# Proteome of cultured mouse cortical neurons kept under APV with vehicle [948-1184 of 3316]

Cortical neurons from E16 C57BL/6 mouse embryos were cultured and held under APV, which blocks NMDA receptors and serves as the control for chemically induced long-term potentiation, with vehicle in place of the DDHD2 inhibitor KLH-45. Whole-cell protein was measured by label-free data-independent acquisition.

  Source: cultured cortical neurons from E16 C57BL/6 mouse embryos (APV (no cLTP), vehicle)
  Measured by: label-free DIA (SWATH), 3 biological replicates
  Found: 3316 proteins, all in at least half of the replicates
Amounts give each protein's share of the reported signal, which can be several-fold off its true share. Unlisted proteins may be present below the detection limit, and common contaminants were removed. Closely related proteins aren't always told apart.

| Gene | Description | Abundance (%) | Found in |
| --- | --- | --- | --- |
| Erlin2 | Erlin-2 | 0.02 | 3/3 |
| Cadm2 | Cell adhesion molecule 2 | 0.02 | 3/3 |
| Plppr1 | Phospholipid phosphatase-related protein type 1 | 0.02 | 3/3 |
| Hdhd2 | Haloacid dehalogenase-like hydrolase domain-containing protein 2 | 0.02 | 3/3 |
| Snx2 | Sorting nexin-2 | 0.02 | 3/3 |
| Tpm3-rs7 | Tropomyosin 3, related sequence 7 | 0.02 | 3/3 |
| Arl8b | ADP-ribosylation factor-like protein 8B | 0.02 | 3/3 |
| Stx1a | Syntaxin-1A | 0.019 | 3/3 |
| Tpd52l2 | Tumor protein D54 | 0.019 | 3/3 |
| Sgip1 | SH3-containing GRB2-like protein 3-interacting protein 1 | 0.019 | 3/3 |
| Tmx2 | Thioredoxin-related transmembrane protein 2 | 0.019 | 3/3 |
| Atad3a | ATPase family AAA domain-containing protein 3A | 0.019 | 3/3 |
| Hsd17b7 | 3-keto-steroid reductase/17-beta-hydroxysteroid dehydrogenase 7 | 0.019 | 3/3 |
| Osbpl8 | Oxysterol-binding protein-related protein 8 | 0.019 | 3/3 |
| Cept1 | Choline/ethanolaminephosphotransferase 1 | 0.019 | 3/3 |
| Eif3f | Eukaryotic translation initiation factor 3 subunit F | 0.019 | 3/3 |
| Rida | 2-iminobutanoate/2-iminopropanoate deaminase | 0.019 | 3/3 |
| Map2k1 | Dual specificity mitogen-activated protein kinase kinase 1 | 0.019 | 3/3 |
| Aldoart1 | Fructose-bisphosphate aldolase | 0.019 | 2/3 |
| Rpl3 | Large ribosomal subunit protein uL3 | 0.019 | 3/3 |
| Hpca | Neuron-specific calcium-binding protein hippocalcin | 0.019 | 3/3 |
| Psph | Phosphoserine phosphatase | 0.019 | 3/3 |
| Rab5c | Ras-related protein Rab-5C | 0.019 | 3/3 |
| Ube2d2 | Ubiquitin-conjugating enzyme E2 D2 | 0.019 | 3/3 |
| Rap2b | Ras-related protein Rap-2b | 0.019 | 3/3 |
| Slc6a17 | Sodium-dependent neutral amino acid transporter SLC6A17 | 0.019 | 3/3 |
| Ap3m2 | AP-3 complex subunit mu-2 | 0.019 | 3/3 |
| Gdpd1 | Lysophospholipase D GDPD1 | 0.019 | 3/3 |
| Srsf2 | Serine/arginine-rich splicing factor 2 | 0.019 | 3/3 |
| Septin2 | Septin-2 | 0.019 | 3/3 |
| Ndufb5 | NADH dehydrogenase [ubiquinone] 1 beta subcomplex subunit 5, mitochondrial | 0.019 | 3/3 |
| Plxna1 | Plexin-A1 | 0.019 | 3/3 |
| Ak3 | GTP:AMP phosphotransferase AK3, mitochondrial | 0.019 | 3/3 |
| Vat1l | Synaptic vesicle membrane protein VAT-1 homolog-like | 0.019 | 3/3 |
| Add3 | Gamma-adducin | 0.019 | 3/3 |
| Ndufb4 | NADH dehydrogenase [ubiquinone] 1 beta subcomplex subunit 4 | 0.019 | 3/3 |
| Mapre2 | Microtubule-associated protein RP/EB family member 2 | 0.019 | 3/3 |
| Cfl2 | Cofilin-2 | 0.019 | 3/3 |
| Ap3b2 | AP-3 complex subunit beta-2 | 0.019 | 3/3 |
| Htra1 | Serine protease HTRA1 | 0.019 | 3/3 |
| Hnrnpll | Heterogeneous nuclear ribonucleoprotein L-like | 0.019 | 3/3 |
| Atox1 | Copper transport protein ATOX1 | 0.019 | 3/3 |
| Ddx17 | Probable ATP-dependent RNA helicase DDX17 | 0.019 | 3/3 |
| Kbtbd11 | Kelch repeat and BTB domain-containing protein 11 | 0.019 | 3/3 |
| Eif5 | Eukaryotic translation initiation factor 5 | 0.019 | 3/3 |
| Ahcyl1 | S-adenosylhomocysteine hydrolase-like protein 1 | 0.019 | 3/3 |
| Ahcyl2 | Putative adenosylhomocysteinase 3 | 0.019 | 3/3 |
| Ide | Insulin-degrading enzyme | 0.019 | 3/3 |
| Hexb | Beta-hexosaminidase subunit beta | 0.019 | 3/3 |
| Snx4 | Sorting nexin-4 | 0.019 | 3/3 |
| Arhgap1 | Rho GTPase-activating protein 1 | 0.019 | 3/3 |
| Gria2 | Glutamate receptor 2 | 0.019 | 3/3 |
| Cul3 | Cullin-3 | 0.019 | 3/3 |
| Clasp2 | CLIP-associating protein 2 | 0.019 | 3/3 |
| H1-0 | Histone H1.0 | 0.019 | 3/3 |
| Gng12 | Guanine nucleotide-binding protein G(I)/G(S)/G(O) subunit gamma-12 | 0.019 | 3/3 |
| Nudt3 | Diphosphoinositol polyphosphate phosphohydrolase 1 | 0.019 | 3/3 |
| Hsd17b10 | 3-hydroxyacyl-CoA dehydrogenase type-2 | 0.019 | 3/3 |
| Pacs1 | Phosphofurin acidic cluster sorting protein 1 | 0.019 | 3/3 |
| Numbl | Numb-like protein | 0.019 | 3/3 |
| Acadvl | Very long-chain specific acyl-CoA dehydrogenase, mitochondrial | 0.018 | 3/3 |
| Stt3a | Dolichyl-diphosphooligosaccharide--protein glycosyltransferase subunit STT3A | 0.018 | 3/3 |
| Prkar2a | cAMP-dependent protein kinase type II-alpha regulatory subunit | 0.018 | 3/3 |
| Gpc1 | Glypican-1 | 0.018 | 3/3 |
| Tomm40 | Mitochondrial import receptor subunit TOM40 homolog | 0.018 | 3/3 |
| Kidins220 | Kinase D-interacting substrate of 220 kDa | 0.018 | 3/3 |
| Kif1a | Kinesin-like protein KIF1A | 0.018 | 3/3 |
| Tecr | Very-long-chain enoyl-CoA reductase | 0.018 | 3/3 |
| Ugp2 | UTP--glucose-1-phosphate uridylyltransferase | 0.018 | 3/3 |
| Eif4g2 | Eukaryotic translation initiation factor 4 gamma 2 | 0.018 | 3/3 |
| Psd3 | PH and SEC7 domain-containing protein 3 | 0.018 | 3/3 |
| Farsa | Phenylalanine--tRNA ligase alpha subunit | 0.018 | 3/3 |
| Sf3b1 | Splicing factor 3B subunit 1 | 0.018 | 3/3 |
| Ccdc47 | PAT complex subunit CCDC47 | 0.018 | 3/3 |
| Grk2 | Beta-adrenergic receptor kinase 1 | 0.018 | 3/3 |
| Hmox2 | Heme oxygenase 2 | 0.018 | 3/3 |
| Ckap4 | Cytoskeleton-associated protein 4 | 0.018 | 3/3 |
| Timm8a1 | Mitochondrial import inner membrane translocase subunit Tim8 A | 0.018 | 3/3 |
| Serpinh1 | Serpin H1 | 0.018 | 3/3 |
| Pgp | Glycerol-3-phosphate phosphatase | 0.018 | 3/3 |
| Vgf | Neurosecretory protein VGF | 0.018 | 3/3 |
| Paics | Bifunctional phosphoribosylaminoimidazole carboxylase/phosphoribosylaminoimidazole succinocarboxamide synthetase | 0.018 | 3/3 |
| Gad1 | Glutamate decarboxylase 1 | 0.018 | 3/3 |
| Acsl1 | Long-chain-fatty-acid--CoA ligase 1 | 0.018 | 3/3 |
| Ykt6 | Synaptobrevin homolog YKT6 | 0.018 | 3/3 |
| Trim28 | Transcription intermediary factor 1-beta | 0.018 | 3/3 |
| Coro2b | Coronin-2B | 0.018 | 3/3 |
| Rab5a | Ras-related protein Rab-5A | 0.018 | 3/3 |
| Sarm1 | NAD(+) hydrolase SARM1 | 0.018 | 3/3 |
| Fam120c | Constitutive coactivator of PPAR-gamma-like protein 2 | 0.018 | 3/3 |
| Fdps | Farnesyl pyrophosphate synthase | 0.018 | 3/3 |
| Ntrk2 | BDNF/NT-3 growth factors receptor | 0.018 | 3/3 |
| Dpp3 | Dipeptidyl peptidase 3 | 0.018 | 3/3 |
| Epn1 | Epsin-1 | 0.018 | 3/3 |
| Asah1 | Acid ceramidase | 0.018 | 3/3 |
| Slc1a2 | Excitatory amino acid transporter 2 | 0.018 | 3/3 |
| Ivd | Isovaleryl-CoA dehydrogenase, mitochondrial | 0.018 | 3/3 |
| Relch | RAB11-binding protein RELCH | 0.018 | 3/3 |
| Acox1 | Peroxisomal acyl-coenzyme A oxidase 1 | 0.018 | 3/3 |
| Itgb1 | Integrin beta-1 | 0.018 | 3/3 |
| Bag6 | Large proline-rich protein BAG6 | 0.018 | 3/3 |
| Cops3 | COP9 signalosome complex subunit 3 | 0.018 | 3/3 |
| Dbnl | Drebrin-like protein | 0.018 | 3/3 |
| Bzw2 | eIF5-mimic protein 1 | 0.018 | 3/3 |
| Ndufa8 | NADH dehydrogenase [ubiquinone] 1 alpha subcomplex subunit 8 | 0.018 | 3/3 |
| Slc27a4 | Long-chain fatty acid transport protein 4 | 0.018 | 3/3 |
| Ppa2 | Inorganic pyrophosphatase 2, mitochondrial | 0.018 | 3/3 |
| Nceh1 | Neutral cholesterol ester hydrolase 1 | 0.018 | 3/3 |
| Cops2 | COP9 signalosome complex subunit 2 | 0.018 | 3/3 |
| Ppfia2 | Liprin-alpha-2 | 0.017 | 3/3 |
| Armc1 | Armadillo repeat-containing protein 1 | 0.017 | 3/3 |
| Prkcg | Protein kinase C gamma type | 0.017 | 3/3 |
| Rpl21 | Large ribosomal subunit protein eL21 | 0.017 | 3/3 |
| Taldo1 | Transaldolase | 0.017 | 3/3 |
| Cyfip2 | Cytoplasmic FMR1-interacting protein 2 | 0.017 | 3/3 |
| Nrcam | Neuronal cell adhesion molecule | 0.017 | 3/3 |
| Atad1 | Outer mitochondrial transmembrane helix translocase | 0.017 | 3/3 |
| Kctd12 | BTB/POZ domain-containing protein KCTD12 | 0.017 | 3/3 |
| Atp2b3 | Calcium-transporting ATPase | 0.017 | 3/3 |
| Eif4e | Eukaryotic translation initiation factor 4E | 0.017 | 3/3 |
| Unc13a | Protein unc-13 homolog A | 0.017 | 3/3 |
| Ndufa10 | NADH dehydrogenase [ubiquinone] 1 alpha subcomplex subunit 10, mitochondrial | 0.017 | 3/3 |
| Tom1l2 | TOM1-like protein 2 | 0.017 | 3/3 |
| Adk | Adenosine kinase | 0.017 | 3/3 |
| Mtor | Serine/threonine-protein kinase mTOR | 0.017 | 3/3 |
| Farp1 | FERM, ARHGEF and pleckstrin domain-containing protein 1 | 0.017 | 3/3 |
| Dnaja3 | DnaJ homolog subfamily A member 3, mitochondrial | 0.017 | 3/3 |
| Tpm4 | Tropomyosin alpha-4 chain | 0.017 | 3/3 |
| Apmap | Adipocyte plasma membrane-associated protein | 0.017 | 3/3 |
| Psmd9 | 26S proteasome non-ATPase regulatory subunit 9 | 0.017 | 3/3 |
| Cnn3 | Calponin-3 | 0.017 | 3/3 |
| Plpbp | Pyridoxal phosphate homeostasis protein | 0.017 | 3/3 |
| Ndufb8 | NADH dehydrogenase [ubiquinone] 1 beta subcomplex subunit 8, mitochondrial | 0.017 | 3/3 |
| Cad | Multifunctional protein CAD | 0.017 | 3/3 |
| Ndufs2 | NADH dehydrogenase [ubiquinone] iron-sulfur protein 2, mitochondrial | 0.017 | 3/3 |
| Vapb | Vesicle-associated membrane protein-associated protein B | 0.017 | 3/3 |
| Nsfl1c | NSFL1 cofactor p47 | 0.017 | 3/3 |
| Cyria | CYFIP-related Rac1 interactor A | 0.017 | 3/3 |
| Eif4g1 | Eukaryotic translation initiation factor 4 gamma 1 | 0.017 | 3/3 |
| Necap1 | Adaptin ear-binding coat-associated protein 1 | 0.017 | 3/3 |
| Eif2s3x | Eukaryotic translation initiation factor 2 subunit 3, X-linked | 0.017 | 3/3 |
| Actn1 | Alpha-actinin-1 | 0.017 | 3/3 |
| Tmx4 | Thioredoxin-related transmembrane protein 4 | 0.017 | 3/3 |
| Abhd12 | Lysophosphatidylserine lipase ABHD12 | 0.017 | 3/3 |
| Slc8a2 | Sodium/calcium exchanger 2 | 0.017 | 3/3 |
| Cyp51a1 | Lanosterol 14-alpha demethylase | 0.017 | 3/3 |
| Uso1 | General vesicular transport factor p115 | 0.017 | 3/3 |
| Cyb5b | Cytochrome b5 type B | 0.017 | 3/3 |
| Eloc | Elongin-C | 0.017 | 3/3 |
| Sugt1 | Protein SGT1 homolog | 0.017 | 3/3 |
| Tfrc | Transferrin receptor protein 1 | 0.017 | 3/3 |
| Rab5b | Ras-related protein Rab-5B | 0.017 | 3/3 |
| Fkbp4 | Peptidyl-prolyl cis-trans isomerase FKBP4 | 0.017 | 3/3 |
| Prpsap2 | Phosphoribosyl pyrophosphate synthase-associated protein 2 | 0.017 | 3/3 |
| Stub1 | E3 ubiquitin-protein ligase CHIP | 0.017 | 3/3 |
| Kif5b | Kinesin-1 heavy chain | 0.017 | 3/3 |
| Tmx3 | Protein disulfide-isomerase TMX3 | 0.017 | 3/3 |
| Elavl3 | ELAV-like protein 3 | 0.017 | 3/3 |
| Prkcsh | Glucosidase 2 subunit beta | 0.017 | 3/3 |
| Hnrnpf | Heterogeneous nuclear ribonucleoprotein F | 0.017 | 3/3 |
| Edil3 | EGF-like repeat and discoidin I-like domain-containing protein 3 | 0.017 | 3/3 |
| Anp32b | Acidic leucine-rich nuclear phosphoprotein 32 family member B | 0.017 | 3/3 |
| Exoc3 | Exocyst complex component 3 | 0.017 | 3/3 |
| Ly6h | Lymphocyte antigen 6H | 0.017 | 3/3 |
| Pdap1 | 28 kDa heat- and acid-stable phosphoprotein | 0.017 | 3/3 |
| Ttyh1 | Protein tweety homolog 1 | 0.017 | 3/3 |
| Rbbp9 | Serine hydrolase RBBP9 | 0.017 | 3/3 |
| Atp6ap2 | Renin receptor | 0.017 | 3/3 |
| Dmtn | Dematin | 0.017 | 3/3 |
| Slc25a27 | Mitochondrial uncoupling protein 4 | 0.017 | 3/3 |
| Atp1b3 | Sodium/potassium-transporting ATPase subunit beta-3 | 0.017 | 3/3 |
| Ppm1h | Protein phosphatase 1H | 0.017 | 3/3 |
| Spock2 | Testican-2 | 0.017 | 3/3 |
| Arl8a | ADP-ribosylation factor-like protein 8A | 0.017 | 3/3 |
| Ndrg4 | Protein NDRG4 | 0.017 | 3/3 |
| Trim2 | Tripartite motif-containing protein 2 | 0.017 | 3/3 |
| Rheb | GTP-binding protein Rheb | 0.017 | 3/3 |
| Pdia4 | Protein disulfide-isomerase A4 | 0.016 | 3/3 |
| Prdx4 | Peroxiredoxin-4 | 0.016 | 3/3 |
| Ube2o | (E3-independent) E2 ubiquitin-conjugating enzyme UBE2O | 0.016 | 3/3 |
| Erc1 | ELKS/Rab6-interacting/CAST family member 1 | 0.016 | 3/3 |
| Glb1 | Beta-galactosidase | 0.016 | 3/3 |
| Pcdh1 | Protocadherin 1 | 0.016 | 3/3 |
| Trim3 | Tripartite motif-containing protein 3 | 0.016 | 3/3 |
| Ptbp2 | Polypyrimidine tract-binding protein 2 | 0.016 | 3/3 |
| Sacm1l | Phosphatidylinositol-3-phosphatase SAC1 | 0.016 | 3/3 |
| Sgta | Small glutamine-rich tetratricopeptide repeat-containing protein alpha | 0.016 | 3/3 |
| Adss2 | Adenylosuccinate synthetase isozyme 2 | 0.016 | 3/3 |
| Ruvbl1 | RuvB-like 1 | 0.016 | 3/3 |
| Cfap418 | Cilia- and flagella-associated protein 418 | 0.016 | 3/3 |
| Naxe | NAD(P)H-hydrate epimerase | 0.016 | 3/3 |
| Ppp2r5b | Serine/threonine-protein phosphatase 2A 56 kDa regulatory subunit beta isoform | 0.016 | 3/3 |
| Ndufb11 | NADH dehydrogenase [ubiquinone] 1 beta subcomplex subunit 11, mitochondrial | 0.016 | 3/3 |
| Acadm | Medium-chain specific acyl-CoA dehydrogenase, mitochondrial | 0.016 | 3/3 |
| Slc4a10/Slc4a7/Slc4a8 | Sodium-driven chloride bicarbonate exchanger | 0.016 | 3/3 |
| Wfs1 | Wolframin | 0.016 | 3/3 |
| Sec31a | Protein transport protein Sec31A | 0.016 | 3/3 |
| Kctd16 | BTB/POZ domain-containing protein KCTD16 | 0.016 | 3/3 |
| Itm2c | Integral membrane protein 2C | 0.016 | 3/3 |
| Crip2 | Cysteine-rich protein 2 | 0.016 | 3/3 |
| Gas7 | Growth arrest-specific protein 7 | 0.016 | 3/3 |
| Rpl35 | Large ribosomal subunit protein uL29 | 0.016 | 3/3 |
| Fmr1/Fxr2 | Fragile X messenger ribonucleoprotein 1 | 0.016 | 3/3 |
| Lgalsl | Galectin-related protein | 0.016 | 3/3 |
| Picalm | Phosphatidylinositol-binding clathrin assembly protein | 0.016 | 3/3 |
| Serpine2 | Glia-derived nexin | 0.016 | 3/3 |
| Nt5dc3 | 5'-nucleotidase domain-containing protein 3 | 0.016 | 3/3 |
| Rcn1 | Reticulocalbin-1 | 0.016 | 3/3 |
| Acin1 | Apoptotic chromatin condensation inducer in the nucleus | 0.016 | 3/3 |
| Cab39 | Calcium-binding protein 39 | 0.016 | 3/3 |
| Pcsk1n | ProSAAS | 0.016 | 3/3 |
| Them4 | Acyl-coenzyme A thioesterase THEM4 | 0.016 | 3/3 |
| Gpc4 | Glypican-4 | 0.016 | 3/3 |
| Ppp2r5c | Serine/threonine-protein phosphatase 2A 56 kDa regulatory subunit gamma isoform | 0.016 | 3/3 |
| Sh3glb1 | Endophilin-B1 | 0.016 | 3/3 |
| Srgap3 | SLIT-ROBO Rho GTPase-activating protein 3 | 0.016 | 3/3 |
| Pfdn5 | Prefoldin subunit 5 | 0.016 | 3/3 |
| Ppp6c | Serine/threonine-protein phosphatase 6 catalytic subunit | 0.016 | 3/3 |
| Atat1 | Alpha-tubulin N-acetyltransferase 1 | 0.016 | 3/3 |
| Tln2 | Talin-2 | 0.016 | 3/3 |
| Ina | Alpha-internexin | 0.016 | 3/3 |
| Acadsb | Short/branched chain specific acyl-CoA dehydrogenase, mitochondrial | 0.016 | 3/3 |
| Gsk3a | Glycogen synthase kinase-3 alpha | 0.016 | 3/3 |
| Cds2 | Phosphatidate cytidylyltransferase 2 | 0.016 | 3/3 |
| Cracdl | Capping protein inhibiting regulator of actin like | 0.016 | 3/3 |
| Pak3 | Serine/threonine-protein kinase PAK 3 | 0.016 | 3/3 |
| G6pdx | Glucose-6-phosphate 1-dehydrogenase X | 0.016 | 3/3 |
| Pcyox1l | Prenylcysteine oxidase 1-like | 0.016 | 3/3 |
| Arhgef2 | Rho guanine nucleotide exchange factor 2 | 0.016 | 3/3 |
| Lsm3 | U6 snRNA-associated Sm-like protein LSm3 | 0.016 | 3/3 |
| Mars1 | Methionine--tRNA ligase, cytoplasmic | 0.016 | 3/3 |
| Dlg4 | Disks large homolog 4 | 0.016 | 3/3 |
| Erp44 | Endoplasmic reticulum resident protein 44 | 0.016 | 3/3 |
| Nefm | Neurofilament medium polypeptide | 0.016 | 3/3 |
| Fabp3 | Fatty acid-binding protein, heart | 0.016 | 3/3 |
| Ezr | Ezrin | 0.016 | 3/3 |
| Dync1i1 | Cytoplasmic dynein 1 intermediate chain 1 | 0.016 | 3/3 |